**Mus musculus Cct8 – T-complex protein 1 subunit theta [P42932] (entries 1 to 289 of 578)**

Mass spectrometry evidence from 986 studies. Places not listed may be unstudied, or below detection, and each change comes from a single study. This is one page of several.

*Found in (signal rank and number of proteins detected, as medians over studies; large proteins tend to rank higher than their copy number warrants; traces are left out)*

- spermatogonia  #28 of 5900 (2 studies, 28 to 29)
- NSC-34 cells  #35 of 6300 (1 study)
- B16 cells  #34 of 5600 (1 study)
- spermatocytes  #39 of 7000 (1 study)
- somites  #46 of 7500 (1 study)
- B16-F10 cells  #46 of 7400 (1 study)
- blood progenitor cells  #49 of 8300 (1 study)
- lymph node T cells  #46 of 7000 (1 study)
- anterior presomitic mesoderm  #55 of 7500 (1 study)
- gastruloids  #47 of 5000 (1 study)
- LLC cells  #49 of 5500 (1 study)
- ML-1 cells  #58 of 7000 (1 study)
- N9 microglia  #56 of 6300 (1 study)
- embryo  #53 of 5400 (2 studies, 26 to 80)
- posterior presomitic mesoderm  #64 of 7400 (1 study)
- head  #57 of 5800 (1 study)
- MH22a cells  #60 of 6300 (1 study)
- activated B cells  #68 of 7800 (2 studies, 55 to 82)
- reticulocytes  #35 of 2000 (1 study)
- neocortex  #59 of 5100 (1 study)
- MPC3 cells  #43 of 2500 (1 study)
- mIMCD-3 cells  #62 of 5100 (2 studies, 60 to 64)
- round spermatids  #70 of 6100 (2 studies, 28 to 110)
- Hoxb8-FL cells  #46 of 2600 (1 study)
- CLU177 cells  #58 of 4100 (1 study)
- neuroblastoma tumor  #82 of 8200 (2 studies, 57 to 110)
- MutuDC cells  #73 of 6400 (1 study)
- testis  #67 of 5200 (9 studies, middle half 34 to 85)
- embryonic stem cells  #68 of 4900 (26 studies, middle half 45 to 130)
- neural progenitor cells  #47 of 2400 (3 studies, 34 to 54)
- Ba/F3 cells  #69 of 4900 (3 studies, 52 to 75)
- tail tendon  #48 of 2300 (1 study)
- pluripotent stem cells  #86 of 7000 (1 study)
- muscle satellite cells  #54 of 2700 (1 study)
- IMG microglial cells  #92 of 7700 (2 studies, 56 to 130)
- Th2 cells  #90 of 7200 (2 studies, 80 to 99)
- LM3 cells  #81 of 5800 (1 study)
- activated splenocytes  #76 of 5000 (1 study)
- RAW264.7 cells (Mus musculus with Streptococcus suis)  #57 of 2800 (1 study)
- KPK cells  #65 of 3700 (1 study)
- Th17 cells  #73 of 4600 (2 studies, 58 to 88)
- cytotoxic T cells  #89 of 6600 (5 studies, 75 to 110)
- lung adenocarcinoma cells  #82 of 5500 (1 study)
- activated CD4+ T cells  #77 of 4600 (2 studies, 69 to 85)
- fibroblasts  #91 of 6400 (2 studies, 89 to 93)
- embryo head  #99 of 7400 (1 study)
- retinal progenitor cells  #80 of 4700 (1 study)
- lens fiber cells  #59 of 2300 (1 study)
- skin fibroblasts  #91 of 5400 (1 study)
- spinal cord neural stem cells  #91 of 5400 (1 study)
- T-cell blasts  #81 of 4100 (1 study)
- lens  #71 of 3100 (2 studies, 50 to 92)
- mini-oocytes  #100 of 6000 (1 study)
- preosteoclasts  #97 of 5600 (1 study)
- C2C12 cells  #110 of 7200 (1 study)
- CT26 cells  #64 of 2100 (1 study)
- cortical neurons  #98 of 4900 (9 studies, middle half 91 to 200)
- naive CD8+ T cells  #97 of 4700 (2 studies, 74 to 120)
- B cells  #110 of 6000 (3 studies, 70 to 150)
- sperm  #92 of 4200 (3 studies, 80 to 160)
- spleen T cells  #83 of 3300 (1 study)
- tenocytes  #110 of 6200 (1 study)
- lung tumor  #100 of 5000 (2 studies, 81 to 120)
- NCU10K cells  #87 of 3600 (1 study)
- NIH-3T3 cells  #96 of 4300 (9 studies, middle half 90 to 100)
- cardiac outflow tract  #120 of 6200 (1 study)
- cortical neurons (Mus musculus with West Nile virus)  #100 of 4800 (1 study)
- lung fibroblasts  #130 of 7100 (1 study)
- bEnd.3 cells  #120 of 5300 (2 studies, 72 to 160)
- peritoneal mast cells  #110 of 4700 (1 study)
- late 2-cell embryo  #120 of 5200 (2 studies, 110 to 120)
- iKras PDAC cells  #120 of 5100 (1 study)
- late 1-cell embryo  #120 of 5200 (2 studies)
- lung tumor-derived cells  #71 of 1800 (1 study)
- CD4+ T cells  #130 of 6100 (9 studies, middle half 100 to 210)
- CD8+ T cells  #140 of 6500 (15 studies, middle half 72 to 200)
- Neuro-2a cells  #120 of 5200 (4 studies, 73 to 190)
- bone marrow pro/pre-B cells  #110 of 4200 (1 study)
- thymus  #150 of 7800 (3 studies, 81 to 180)
- fetal liver HSPCs  #110 of 3800 (1 study)
- blastocyst  #110 of 4200 (5 studies, 82 to 140)
- pancreatic cancer organoids  #130 of 5100 (1 study)
- ovary  #150 of 6900 (2 studies, 140 to 160)
- kidney medullary cells  #120 of 4200 (1 study)
- germinal vesicle oocytes  #110 of 3800 (2 studies, 55 to 170)
- preCFU-E bone marrow progenitors  #120 of 4400 (1 study)
- nucleus pulposus  #120 of 4300 (1 study)
- immortalized macrophages  #110 of 3400 (2 studies, 57 to 160)
- embryonic fibroblasts  #130 of 4800 (26 studies, middle half 74 to 200)
- cortical astrocytes  #110 of 3900 (2 studies, 85 to 140)
- peritoneal exudate cells  #130 of 4700 (1 study)
- embryonic cerebral cortex  #140 of 6200 (2 studies, 71 to 220)
- BV-2 cells  #150 of 6000 (5 studies, 97 to 250)
- T cells  #140 of 5100 (4 studies, 80 to 240)
- spleen B cells  #150 of 5900 (2 studies, 130 to 170)
- spinal cord stem cell cultures  #140 of 4900 (1 study)
- glomeruli  #200 of 9700 (1 study)
- Pfa1 cells  #130 of 4100 (1 study)
- AML cells  #150 of 5600 (1 study)
- MII oocytes  #130 of 3800 (4 studies, 110 to 170)
- activated T cells  #99 of 2300 (1 study)
- pericytes  #150 of 5000 (1 study)
- RAW264.7 cells  #130 of 3800 (6 studies, 100 to 910)
- ventral tegmental area  #120 of 3200 (1 study)
- cortical projection neurons  #82 of 1400 (1 study)
- Pfa1 embryonic fibroblasts  #95 of 1900 (1 study)
- lymph node fibroblastic reticular cells  #120 of 2800 (1 study)
- pre-B cells  #120 of 3000 (2 studies, 57 to 180)
- neural stem cells  #130 of 3600 (4 studies, 23 to 260)
- preMegE bone marrow progenitors  #150 of 4200 (1 study)
- liver sinusoidal endothelial cells  #180 of 6500 (1 study)
- E0771 cells  #180 of 6000 (1 study)
- natural killer cells  #150 of 4600 (2 studies, 99 to 210)
- naive CD4+ T cells  #140 of 3500 (4 studies, 78 to 160)
- oocytes  #100 of 2000 (9 studies, middle half 97 to 200)
- γδT17 cells  #180 of 6100 (1 study)
- Hoxb8 progenitor cells  #160 of 4800 (1 study)
- midbrain  #170 of 5100 (1 study)
- induced regulatory T cells  #150 of 3800 (1 study)
- MEF cells  #170 of 5100 (1 study)
- lineage-negative bone marrow cells  #150 of 4000 (1 study)
- neural retina  #190 of 6200 (2 studies, 130 to 240)
- TtT/GF cells  #110 of 2000 (1 study)
- cortico-hippocampal neurons  #150 of 3800 (1 study)
- prefrontal cortex  #180 of 5600 (4 studies, 120 to 310)
- blood basophils  #150 of 3700 (1 study)
- cultured hippocampal neurons  #160 of 4400 (1 study)
- 8-cell embryo  #110 of 1900 (4 studies, 91 to 150)
- cortical cultures (Mus musculus with Human alphaherpesvirus 1)  #160 of 4100 (1 study)
- CGR8 cells  #190 of 6000 (1 study)
- peripheral nerve  #140 of 2900 (1 study)
- AML12 cells  #160 of 4100 (3 studies, 89 to 170)
- spleen  #200 of 6100 (13 studies, middle half 170 to 330)
- morula  #130 of 2400 (4 studies, 86 to 230)
- full-grown oocytes  #140 of 3200 (2 studies, 130 to 160)
- pancreatic epithelial cells  #190 of 5400 (1 study)
- intestinal organoids  #170 of 4600 (3 studies, 140 to 270)
- alveolar type 2 cells  #160 of 3700 (1 study)
- BMA3.1A7 cells  #200 of 5500 (1 study)
- hippocampal neurons  #230 of 7300 (2 studies, 110 to 350)
- forebrain excitatory neurons  #190 of 4700 (1 study)
- adipose tissue  #220 of 6500 (1 study)
- diaphragm  #220 of 6100 (1 study)
- 4-cell embryo  #120 of 1700 (4 studies, 94 to 170)
- osteoclasts  #160 of 3400 (1 study)
- primary neurons  #200 of 5000 (2 studies, 170 to 230)
- reprogrammed hepatocytes  #180 of 3800 (1 study)
- PMJ2-R cells  #57 of 370 (1 study)
- pancreatic islets  #230 of 5500 (7 studies, 65 to 380)
- bone marrow-derived macrophages  #180 of 3600 (13 studies, middle half 170 to 350)
- 1-cell embryo  #140 of 2000 (2 studies, 110 to 170)
- leukemia stem cells  #240 of 6100 (2 studies, 50 to 430)
- dorsal root ganglion macrophages  #130 of 1900 (1 study)
- alveolar macrophages  #200 of 4000 (1 study)
- dorsal root ganglion  #280 of 7900 (3 studies, 110 to 350)
- bone marrow monocytes  #200 of 4100 (1 study)
- Y1 cells  #180 of 3400 (1 study)
- hematopoietic progenitor cells  #260 of 6600 (1 study)
- 2-cell embryo  #140 of 1800 (2 studies, 120 to 160)
- small cell lung cancer cells  #240 of 5700 (1 study)
- KP-1 cells  #200 of 3600 (1 study)
- colon (Mus musculus with Citrobacter rodentium)  #230 of 4700 (1 study)
- forebrain  #230 of 4700 (2 studies, 140 to 320)
- splenic CD4+ T cells  #140 of 1700 (1 study)
- cancer-associated fibroblasts  #250 of 5500 (1 study)
- inhibitory forebrain neurons  #210 of 3800 (1 study)
- cortical cultures  #180 of 2700 (2 studies, 160 to 200)
- suprachiasmatic nucleus  #130 of 1500 (1 study)
- marginal zone B cells  #240 of 4900 (1 study)
- podocytes  #260 of 5500 (2 studies, 91 to 420)
- splenic marginal zone B cells  #240 of 4900 (1 study)
- primary myoblasts  #250 of 5000 (2 studies, 200 to 300)
- spinal cord macrophages  #320 of 8400 (1 study)
- cortical thymic epithelial cells  #200 of 2900 (1 study)
- dentate gyrus  #220 of 3800 (2 studies)
- hematopoietic stem cells  #140 of 1500 (3 studies, 100 to 250)
- bone marrow inflammatory monocytes  #300 of 6700 (1 study)
- retina  #210 of 3000 (16 studies, middle half 100 to 340)
- olfactory bulb  #230 of 3600 (3 studies, 100 to 260)
- pancreatic cancer cells  #320 of 7100 (1 study)
- paw skin  #320 of 6900 (2 studies, 310 to 330)
- type II pneumocytes  #160 of 1600 (1 study)
- lung neutrophils  #250 of 4000 (2 studies, 240 to 260)
- pulmonary artery smooth muscle cells  #190 of 2200 (1 study)
- hepatoma cells  #370 of 8600 (1 study)
- thalamus  #290 of 5200 (2 studies, 220 to 360)
- gastric epithelial cells  #270 of 4400 (1 study)
- metaphase II oocytes  #170 of 1600 (1 study)
- hippocampal slice culture  #170 of 1800 (1 study)
- monocytic MDSCs  #180 of 1900 (1 study)
- bone marrow neutrophils  #260 of 3700 (4 studies, 64 to 360)
- distal colon  #330 of 6000 (1 study)
- 3T3-L1 adipocytes  #240 of 3000 (1 study)
- bone marrow-derived dendritic cells (Mus musculus with Murine coronavirus)  #220 of 2600 (1 study)
- calvarial osteoblasts  #300 of 4800 (1 study)
- C2C12 myotubes  #270 of 3700 (4 studies, 200 to 480)
- cornea (Mus musculus with Homo sapiens)  #130 of 830 (1 study)
- jejunum  #300 of 4500 (4 studies, 180 to 660)
- back skin  #270 of 3600 (1 study)
- EpH4 cells  #190 of 1800 (1 study)
- cerebral cortex  #300 of 4400 (16 studies, middle half 250 to 410)
- cardiac endothelial cells  #210 of 2100 (1 study)
- hippocampus  #290 of 4100 (48 studies, middle half 220 to 400)
- colon epithelial cells  #310 of 4700 (5 studies, 75 to 490)
- hepatocellular carcinoma tumor  #150 of 1100 (1 study)
- cecum  #300 of 4200 (1 study)
- proximal colon  #350 of 5900 (1 study)
- MIN6 cells  #350 of 5600 (2 studies, 140 to 560)
- pancreatic beta cells  #240 of 2700 (2 studies, 190 to 300)
- immortalized bone marrow-derived macrophages  #310 of 4400 (5 studies, 66 to 530)
- Hepa 1-6 cells  #370 of 6100 (2 studies, 230 to 510)
- J774A.1 cells  #270 of 3200 (2 studies, 250 to 280)
- Hoxb8-derived macrophages  #340 of 5100 (2 studies, 340 to 350)
- cultured microglia  #400 of 7000 (1 study)
- brain  #320 of 4400 (47 studies, middle half 190 to 450)
- mixed forebrain culture  #280 of 3300 (1 study)
- nucleus accumbens  #200 of 1700 (4 studies, 160 to 350)
- colon  #290 of 3300 (12 studies, middle half 250 to 370)
- spinal cord  #290 of 3300 (6 studies, 260 to 440)
- blood myeloid cells  #390 of 6000 (1 study)
- muscle stem cells  #390 of 5900 (2 studies, 330 to 450)
- forearm bone  #410 of 6400 (1 study)
- intestinal epithelial cells  #440 of 7300 (1 study)
- astrocytes  #430 of 6800 (2 studies, 320 to 540)
- liver endothelial cells  #340 of 4100 (1 study)
- lung  #370 of 5000 (22 studies, middle half 290 to 500)
- sublingual gland  #330 of 3900 (1 study)
- calvaria  #360 of 4600 (1 study)
- corpus callosum  #380 of 5100 (2 studies, 280 to 480)
- GT1-7 cells  #330 of 3700 (1 study)
- striatum  #370 of 4700 (11 studies, middle half 260 to 500)
- hypothalamus  #340 of 3900 (9 studies, middle half 260 to 440)
- femur  #430 of 6200 (1 study)
- visceral adipose tissue  #440 of 6300 (2 studies, 360 to 510)
- submandibular gland  #340 of 3900 (1 study)
- dendritic cells  #130 of 560 (1 study)
- forepaw  #330 of 3500 (1 study)
- right atrium  #420 of 5500 (2 studies, 300 to 530)
- left atrium  #410 of 5300 (2 studies, 300 to 530)
- granulosa cells  #320 of 3200 (1 study)
- LSK hematopoietic stem and progenitor cells  #220 of 1500 (1 study)
- brainstem  #410 of 5000 (2 studies, 250 to 570)
- pelvis  #450 of 6100 (1 study)
- muscle  #340 of 3500 (3 studies, 300 to 420)
- circle of Willis  #370 of 4000 (1 study)
- mammary tumor cells  #310 of 2800 (2 studies, 88 to 530)
- sciatic nerve  #430 of 5500 (6 studies, 120 to 590)
- bone marrow-derived dendritic cells  #310 of 2900 (2 studies, 230 to 400)
- hippocampal CA pyramidal cell layer  #360 of 3800 (1 study)
- colonic mucus  #230 of 1500 (1 study)
- subcutaneous adipose tissue  #470 of 6200 (2 studies, 400 to 530)
- colon crypt stem cells  #240 of 1600 (1 study)
- macrophages  #440 of 5500 (2 studies)
- microglia  #450 of 5600 (10 studies, middle half 310 to 520)
- colon epithelium (Mus musculus with Citrobacter rodentium)  #480 of 6300 (1 study)
- cochlea  #220 of 1300 (1 study)
- subcutaneous white adipose tissue  #480 of 6100 (3 studies, 420 to 850)
- bone marrow  #320 of 2600 (5 studies, 240 to 360)
- cerebellum  #370 of 3500 (12 studies, middle half 300 to 480)
- cornea  #200 of 1000 (2 studies, 120 to 280)
- epididymal white adipose tissue  #440 of 4800 (5 studies, 110 to 2600)
- rectus femoris muscle  #330 of 2700 (1 study)
- Paneth cells  #430 of 4600 (1 study)
- muscle-tendon junction  #370 of 3400 (1 study)
- extensor digitorum longus muscle  #370 of 3400 (2 studies, 320 to 430)
- stomach  #560 of 7700 (3 studies, 450 to 660)
- kidney  #450 of 4800 (28 studies, middle half 330 to 520)
- cecal submucosal edema  #290 of 2100 (1 study)
- liver  #430 of 4400 (98 studies, middle half 310 to 620)
- left ventricle  #460 of 4700 (6 studies, 270 to 610)
- Hoxb8-derived neutrophils  #420 of 3900 (1 study)
- pancreas  #470 of 4800 (4 studies, 200 to 770)
- cone photoreceptors  #230 of 1100 (1 study)
- MC3T3 cells  #150 of 480 (1 study)
- C2C12 myoblasts  #280 of 1700 (1 study)
- peritoneal macrophages  #560 of 6800 (1 study)
- small intestine  #490 of 5200 (3 studies, 360 to 560)
- J774A.1 macrophages  #69 of 98 (1 study)
- Paneth cells (Mus musculus with Salmonella enterica)  #480 of 4600 (1 study)
- right ventricle  #500 of 4800 (4 studies, 370 to 580)
- dentate gyrus granule cell layer  #440 of 3700 (1 study)
- ileum  #280 of 1600 (3 studies, 250 to 300)
- embryonic heart ventricle  #160 of 500 (1 study)
- colon absorptive progenitor cells  #290 of 1600 (1 study)
- cortex  #420 of 3400 (4 studies, 240 to 720)
- medial prefrontal cortex  #350 of 2400 (1 study)
- mast cells  #590 of 6600 (1 study)
- kidney glomerulus  #690 of 8800 (1 study)
- flexor digitorum brevis muscle  #300 of 1700 (1 study)